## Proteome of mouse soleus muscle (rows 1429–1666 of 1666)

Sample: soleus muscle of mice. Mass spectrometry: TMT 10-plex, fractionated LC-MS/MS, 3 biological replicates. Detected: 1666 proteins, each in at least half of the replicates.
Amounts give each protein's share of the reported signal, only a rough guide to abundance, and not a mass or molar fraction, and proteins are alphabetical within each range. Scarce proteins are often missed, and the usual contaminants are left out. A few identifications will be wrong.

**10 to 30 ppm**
gene,protein name
Abcb8,Mitochondrial potassium channel ATP-binding subunit
Acp6,Lysophosphatidic acid phosphatase type 6
Actr1a,Alpha-centractin
Add3,Gamma-adducin
Adprh,ADP-ribosylhydrolase ARH1
Ahsa1,Activator of 90 kDa heat shock protein ATPase homolog 1
Akap1,"A-kinase anchor protein 1, mitochondrial"
Akap12,A-kinase anchor protein 12
Anp32b,Acidic leucine-rich nuclear phosphoprotein 32 family member B
Anpep,Aminopeptidase N
Apoc3,Apolipoprotein C-III
Arfgap1,ADP-ribosylation factor GTPase-activating protein 1
Atp6v1f,V-type proton ATPase subunit F
Bpnt1,"3'(2'),5'-bisphosphate nucleotidase 1"
Bub3,Mitotic checkpoint protein BUB3
Cacnb1,Voltage-dependent L-type calcium channel subunit beta-1
Camk1d,Calcium/calmodulin-dependent protein kinase type 1D
Camk2a,Calcium/calmodulin-dependent protein kinase type II subunit alpha
Cavin3,Caveolae-associated protein 3
Cbr2,Carbonyl reductase [NADPH] 2
Cd9,CD9 antigen
Celf2,CUGBP Elav-like family member 2
Cend1,Cell cycle exit and neuronal differentiation protein 1
Cenpv,Centromere protein V
Cfi,Complement factor I
Cnn2,Calponin-2
Cnn3,Calponin-3
Copb1,Coatomer subunit beta
Cops4,COP9 signalosome complex subunit 4
Cops6,COP9 signalosome complex subunit 6
Coro1b,Coronin-1B
Csnk2a1,Casein kinase II subunit alpha
Ctbp2,C-terminal-binding protein 2
Ctsa,Lysosomal protective protein
Cyfip2,Cytoplasmic FMR1-interacting protein 2
Cyrib,CYFIP-related Rac1 interactor B
Dbnl,Drebrin-like protein
Dusp3,Dual specificity protein phosphatase 3
Dynll1,"Dynein light chain 1, cytoplasmic"
E0CYV9,Uncharacterized protein C4orf54 homolog
Ecm1,Extracellular matrix protein 1
Ecsit,"Evolutionarily conserved signaling intermediate in Toll pathway, mitochondrial"
Eif1a,Eukaryotic translation initiation factor 1A
Eif3f,Eukaryotic translation initiation factor 3 subunit F
Eif3k,Eukaryotic translation initiation factor 3 subunit K
Eif4a3,Eukaryotic initiation factor 4A-III
Erp44,Endoplasmic reticulum resident protein 44
Farsb,Phenylalanine--tRNA ligase beta subunit
Fbn2,Fibrillin-2
Flot1,Flotillin-1
G3bp2,Ras GTPase-activating protein-binding protein 2
Ganab,Neutral alpha-glucosidase AB
Get3,ATPase GET3
Gls,"Glutaminase kidney isoform, mitochondrial"
Gnb1,Guanine nucleotide-binding protein G(I)/G(S)/G(T) subunit beta-1
Gphn,Gephyrin
Gpx1,Glutathione peroxidase 1
H2ax,Histone H2AX
Hdgf,Hepatoma-derived growth factor
Hist1h2bp,Histone H2B type 1-P
Hmga1,High mobility group protein HMG-I/HMG-Y
Hnrnpab,Heterogeneous nuclear ribonucleoprotein A/B
Hspa12b,Heat shock 70 kDa protein 12B
Hspa1a,Heat shock 70 kDa protein 1A
Iars1,"Isoleucine--tRNA ligase, cytoplasmic"
Ighg1,"Ig gamma-1 chain C region, membrane-bound form"
Il1rap,Interleukin-1 receptor accessory protein
Ilf2,Interleukin enhancer-binding factor 2
Itga6,Integrin alpha-6
Itgb4,Integrin beta-4
Kif1b,Kinesin-like protein KIF1B
Kpna4,Importin subunit alpha-3
Kyat3,Kynurenine--oxoglutarate transaminase 3
Lims2,LIM and senescent cell antigen-like-containing domain protein 2
Lmod1,Leiomodin-1
Lrrc20,Leucine-rich repeat-containing protein 20
Lrrc47,Leucine-rich repeat-containing protein 47
Luc7l2,Putative RNA-binding protein Luc7-like 2
Macroh2a2,Core histone macro-H2A.2
Map2k2,Dual specificity mitogen-activated protein kinase kinase 2
Map7d1,MAP7 domain-containing protein 1
Mapk1,Mitogen-activated protein kinase 1
Mapk3,Mitogen-activated protein kinase 3
Mapk9,Mitogen-activated protein kinase 9
Mapre1,Microtubule-associated protein RP/EB family member 1
Mars1,"Methionine--tRNA ligase, cytoplasmic"
Mbnl2,Muscleblind-like protein 2
Mecp2,Methyl-CpG-binding protein 2
Memo1,Protein MEMO1
Mettl26,Methyltransferase-like 26
Mlf1,Myeloid leukemia factor 1
Mrpl58,Large ribosomal subunit protein mL62
Mrps22,Small ribosomal subunit protein mS22
Mrps23,Small ribosomal subunit protein mS23
Mrps30,Large ribosomal subunit protein mL65
Msi2,RNA-binding protein Musashi homolog 2
Msra,Mitochondrial peptide methionine sulfoxide reductase
Mt1,Metallothionein-1
Mydgf,Myeloid-derived growth factor
Myl10,Myosin regulatory light chain 10
Myl12b,Myosin regulatory light chain 12B
Myl4,Myosin light chain 4
Myof,Myoferlin
Nae1,NEDD8-activating enzyme E1 regulatory subunit
Ndrg1,Protein NDRG1
Ndufaf1,"Complex I intermediate-associated protein 30, mitochondrial"
Nenf,Neudesin
Nfia,Nuclear factor 1 A-type
Nfic,Nuclear factor 1 C-type
Nsf,Vesicle-fusing ATPase
Nudc,Nuclear migration protein nudC
Pank4,4'-phosphopantetheine phosphatase
Pdia4,Protein disulfide-isomerase A4
Perm1,PGC-1 and ERR-induced regulator in muscle protein 1
Pfdn5,Prefoldin subunit 5
Plin1,Perilipin-1
Pon3,Serum paraoxonase/lactonase 3
Ppp2r5c,Serine/threonine-protein phosphatase 2A 56 kDa regulatory subunit gamma isoform
Ppp6c,Serine/threonine-protein phosphatase 6 catalytic subunit
Prg4,Proteoglycan 4
Prkaa2,5'-AMP-activated protein kinase catalytic subunit alpha-2
Prkacb,cAMP-dependent protein kinase catalytic subunit beta
Prkcsh,Glucosidase 2 subunit beta
Prorsd1,Prolyl-tRNA synthetase associated domain-containing protein 1
Prpf8,Pre-mRNA-processing-splicing factor 8
Psme1,Proteasome activator complex subunit 1
Ptma,Prothymosin alpha
Ptpa,Serine/threonine-protein phosphatase 2A activator
Q8VE95,UPF0598 protein C8orf82 homolog
Rab35,Ras-related protein Rab-35
Rcn2,Reticulocalbin-2
Rhog,Rho-related GTP-binding protein RhoG
Rras2,Ras-related protein R-Ras2
Rtn3,Reticulon-3
Rtn4,Reticulon-4
Ruvbl2,RuvB-like 2
S100a9,Protein S100-A9
Sbds,Ribosome maturation protein SBDS
Selenot,Thioredoxin reductase-like selenoprotein T
Sfxn3,Sideroflexin-3
Sgta,Small glutamine-rich tetratricopeptide repeat-containing protein alpha
Snrpa,U1 small nuclear ribonucleoprotein A
Snu13,NHP2-like protein 1
Sod3,Extracellular superoxide dismutase [Cu-Zn]
Spag9,C-Jun-amino-terminal kinase-interacting protein 4
Spart,Spartin
Sqstm1,Sequestosome-1
Srpra,Signal recognition particle receptor subunit alpha
Srprb,Signal recognition particle receptor subunit beta
Srsf4,Serine/arginine-rich splicing factor 4
Stat3,Signal transducer and activator of transcription 3
Stk38,Serine/threonine-protein kinase 38
Stt3b,Dolichyl-diphosphooligosaccharide--protein glycosyltransferase subunit STT3B
Stx12,Syntaxin-12
Stxbp6,Syntaxin-binding protein 6
Sult1a1,Sulfotransferase 1A1
Tceal5,Transcription elongation factor A protein-like 5
Tcof1,Treacle protein
Trim16,Tripartite motif-containing protein 16
Trim28,Transcription intermediary factor 1-beta
Trim54,Tripartite motif-containing protein 54
Trnt1,"CCA tRNA nucleotidyltransferase 1, mitochondrial"
Tubb2a,Tubulin beta-2A chain
Txndc17,Thioredoxin domain-containing protein 17
U2af2,Splicing factor U2AF 65 kDa subunit
Uba3,NEDD8-activating enzyme E1 catalytic subunit
Ube2g1,Ubiquitin-conjugating enzyme E2 G1
Ubr4,E3 ubiquitin-protein ligase UBR4
Ubxn1,UBX domain-containing protein 1
Ubxn4,UBX domain-containing protein 4
Usp4,Ubiquitin carboxyl-terminal hydrolase 4
Usp47,Ubiquitin carboxyl-terminal hydrolase 47
Wdfy1,WD repeat and FYVE domain-containing protein 1
Ybx3,Y-box-binding protein 3

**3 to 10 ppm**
symbol,name
Acsl6,Long-chain-fatty-acid--CoA ligase 6
Ago2,Protein argonaute-2
Apex1,DNA repair nuclease/redox regulator APEX1
Appl1,DCC-interacting protein 13-alpha
Appl2,DCC-interacting protein 13-beta
Atpaf1,ATP synthase mitochondrial F1 complex assembly factor 1
Bag6,Large proline-rich protein BAG6
Bckdk,Branched-chain alpha-ketoacid dehydrogenase kinase
Cbr3,Carbonyl reductase [NADPH] 3
Cluh,Clustered mitochondria protein homolog
Col28a1,Collagen alpha-1(XXVIII) chain
Ctsc,Dipeptidyl peptidase 1
Ddah1,"N(G),N(G)-dimethylarginine dimethylaminohydrolase 1"
Dhx15,ATP-dependent RNA helicase DHX15
Dhx9,ATP-dependent RNA helicase A
Dnaja1,DnaJ homolog subfamily A member 1
Dnajb2,DnaJ homolog subfamily B member 2
Dusp29,Dual specificity phosphatase 29
Erlin2,Erlin-2
Fhod1,FH1/FH2 domain-containing protein 1
Gda,Guanine deaminase
Gna11,Guanine nucleotide-binding protein subunit alpha-11
Gstz1,Maleylacetoacetate isomerase
Hnrnpa0,Heterogeneous nuclear ribonucleoprotein A0
Hspa2,Heat shock-related 70 kDa protein 2
Hsph1,Heat shock protein 105 kDa
Huwe1,E3 ubiquitin-protein ligase HUWE1
Lgalsl,Galectin-related protein
Lnpep,Leucyl-cystinyl aminopeptidase
Lrrc39,Leucine-rich repeat-containing protein 39
Mt2,Metallothionein-2
Mtdh,Protein LYRIC
Nop56,Nucleolar protein 56
Nt5c,"5'(3')-deoxyribonucleotidase, cytosolic type"
Plec,Plectin
Ppp1r12a,Protein phosphatase 1 regulatory subunit 12A
Ppp1r12c,Protein phosphatase 1 regulatory subunit 12C
Ppp3cb,Serine/threonine-protein phosphatase 2B catalytic subunit beta isoform
Psmb3,Proteasome subunit beta type-3
Ptgr3,Prostaglandin reductase-3
Rab3a,Ras-related protein Rab-3A
Rabggta,Geranylgeranyl transferase type-2 subunit alpha
Rbbp9,Serine hydrolase RBBP9
Rcn3,Reticulocalbin-3
Sbspon,Somatomedin-B and thrombospondin type-1 domain-containing protein
Septin8,Septin-8
Serpina3n,Serine protease inhibitor A3N
Smtn,Smoothelin
Snrpd3,Small nuclear ribonucleoprotein Sm D3
Tmem43,Transmembrane protein 43
Tmod3,Tropomodulin-3
Tmx3,Protein disulfide-isomerase TMX3
Tnpo1,Transportin-1
Uba52,Ubiquitin-ribosomal protein eL40 fusion protein
Uqcc2,Ubiquinol-cytochrome c reductase complex assembly factor 2
Ybx1,Y-box-binding protein 1

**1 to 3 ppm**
symbol,name
Acp1,Low molecular weight phosphotyrosine protein phosphatase
Ap2b1,AP-2 complex subunit beta
Hspa1b,Heat shock 70 kDa protein 1B
Inhca,Inhibitor of carbonic anhydrase
Lcp1,Plastin-2
Lsm2,U6 snRNA-associated Sm-like protein LSm2
Pgm3,Phosphoacetylglucosamine mutase
Tom1l2,TOM1-like protein 2